== Fbxo9 – F-box only protein 9 in Mus musculus ==

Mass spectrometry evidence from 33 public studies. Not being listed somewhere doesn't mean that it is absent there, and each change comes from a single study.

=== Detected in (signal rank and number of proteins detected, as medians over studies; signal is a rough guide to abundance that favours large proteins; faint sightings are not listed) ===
  full-grown oocytes | no. 1500 of 4200 (1 study)
  reticulocytes | no. 1200 of 2000 (1 study)
  1-cell embryo | no. 1300 of 2500 (1 study)
  mini-oocytes | no. 2100 of 6000 (1 study)
  testis | no. 2800 of 9600 (2 studies, 890 to 4700)
  fetal liver HSPCs | no. 2000 of 3800 (1 study)
  embryonic fibroblasts | no. 3600 of 8900 (2 studies, 3200 to 4100)
  spermatocytes | no. 3500 of 7000 (1 study)
  T-cell blasts | no. 2800 of 4100 (1 study)
  brain | no. 4400 of 8800 (2 studies, 1500 to 7200)
  pancreatic islets | no. 4700 of 8500 (2 studies, 4500 to 4800)
  pancreas | no. 4500 of 7900 (1 study)
  Hepa 1-6 cells | no. 5000 of 7800 (1 study)
  C2C12 cells | no. 4900 of 7200 (1 study)
  spermatogonia | no. 5000 of 7300 (1 study)
  round spermatids | no. 4900 of 7000 (1 study)
  retina | no. 5000 of 7300 (1 study)
  liver | no. 5100 of 7200 (5 studies, 690 to 6400)
  CD8+ T cells | no. 5300 of 7700 (1 study)
  subcutaneous adipose tissue | no. 5600 of 8700 (1 study)
  hippocampal neurons | no. 5600 of 8000 (1 study)
  glomeruli | no. 6700 of 9700 (1 study)
  kidney | no. 7200 of 11000 (1 study)

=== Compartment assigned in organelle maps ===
  cytoplasm | liver

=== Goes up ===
  Compound 27 Elovl1 inhibitor (5 days) vs vehicle [cytoplasmic fraction of bone marrow cells from INR leukemic mice co-cultured with bone marrow endothelial cells]: 1.5× (n=3)
  FOXK1 overexpression vs empty vector, both activated with CD3/CD28 for 24 h [primary CD4+ T cells from mice transduced with a Foxk1 vector vs primary CD4+ T cells from mice transduced with an empty vector]: 1.6× (n=4)
  CD3/CD28 activation for 48 h vs non-stimulated, empty vector [primary CD4+ T cells from mice transduced with an empty vector]: 1.7× (n=4)
  IL-4 vs untreated [cultured primary mouse mast cells]: 1.5× (n=4)

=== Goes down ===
  4 weeks vs 1 week of age [brain of C57BL/6J mice]: 1.9× (n=9)
  wild-type C. rodentium-attached cells (6 dpi) vs uninfected [EpCAM+ colonic epithelial cells sorted from distal colon of C57BL/6 mice]: 1.5× (n=3)
  4F mini-oocytes (day 21) vs in vivo fully grown oocytes [oocyte-like cells (mini-oocytes) induced in culture from mouse embryonic stem cells vs fully grown oocytes collected from ovaries of mice]: 1.6× (n=3)
  8F mini-oocytes (day 21) vs in vivo fully grown oocytes [oocyte-like cells (mini-oocytes) induced in culture from mouse embryonic stem cells vs fully grown oocytes collected from ovaries of mice]: 1.9× (n=3)
  Maea conditional knockout vs wild type [sorted blood reticulocytes of mice]: 1.3× (n=3)
  Ube2h conditional knockout (Vav1-Cre) vs wild type [sorted blood reticulocytes of mice]: 1.3× (n=3)
  Maea conditional knockout (Vav1-Cre) vs wild type [sorted blood reticulocytes of mice]: 1.3× (n=2)
  zygotene vs leptotene spermatocytes [sorted male germ cells from mouse testis]: 3.1× (n=3)
  early pachytene vs zygotene spermatocytes [sorted male germ cells from mouse testis]: 1.6× (n=3)

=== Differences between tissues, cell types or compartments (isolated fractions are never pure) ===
  TIS vs parental cell lysate [Mus musculus T-cell blasts]: 5.3× higher (n=3)

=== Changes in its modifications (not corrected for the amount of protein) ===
  S126 phosphorylation (Q8BK06): HBSS starvation (1 h) vs fed DMEM, in ULK1-re-expressing cells [ULK1/ULK2 double knockout mouse embryonic fibroblasts]: 1.6× higher (n=5)